# Homo sapiens ANKEF1 (Ankyrin repeat and EF-hand domain-containing protein 1)

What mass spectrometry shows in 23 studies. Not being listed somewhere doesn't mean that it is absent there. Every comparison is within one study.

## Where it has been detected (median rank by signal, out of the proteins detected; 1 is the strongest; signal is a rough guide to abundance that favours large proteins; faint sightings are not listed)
- T-ALL cells: #850 of 7500 (1 study)
- imBMEP-A cells: #970 of 3500 (1 study)
- 2-cell embryo: #1400 of 6100 (1 study)
- SaOS-2 cells: #1500 of 7000 (1 study)
- germinal vesicle oocytes: #1400 of 6000 (1 study)
- sperm: #1400 of 4500 (6 studies, 840 to 3300)
- macrophages: #2200 of 3900 (1 study)
- blastocyst: #2800 of 5800 (1 study)
- lymphoma cell lines: #3800 of 9100 (1 study)
- bronchoalveolar lavage fluid: #3000 of 4600 (1 study)
- A549 cells: #3900 of 7700 (2 studies, 3200 to 4700)
- BT-474 cells: #4300 of 8000 (2 studies, 3200 to 5300)
- LS1034 cells: #4400 of 7900 (1 study)
- A2780 cells: #4600 of 7300 (1 study)

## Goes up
- human ASC/TERT1 adipose-derived mesenchymal stem cells carrying an empty vector | osteogenic induction for 14 days vs growth medium (day 0), mock control cells | 4.2-fold (n=3)
- human ASC/TERT1 adipose-derived mesenchymal stem cells carrying a control shRNA vector | osteogenic induction for 14 days vs growth medium (day 0), control shRNA cells | 6.4-fold (n=3)
- human NCI-H1944 lung adenocarcinoma cells | IFN-γ (48 h) vs no IFN-γ, both with negative control siRNA | 1.3-fold (n=3)

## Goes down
- human LNCaP prostate cancer cells vs human RWPE-1 benign prostate epithelial cells | LNCaP prostate cancer cells vs benign RWPE-1 cells, both in MEM | 1.6-fold (n=3)

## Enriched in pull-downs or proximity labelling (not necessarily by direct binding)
- centrosome-bait immunoprecipitates from iPSC-derived human neural stem cells (day 15) | CDK5RAP2 pull-down vs no-antibody control, DMSO-treated | quantified only in CDK5RAP2 DMSO (n=4)
- centrosome-bait immunoprecipitates from iPSC-derived human neural stem cells (day 15) | CDK5RAP2 pull-down vs no-antibody control, both nocodazole-treated | quantified only in CDK5RAP2 nocodazole (n=4)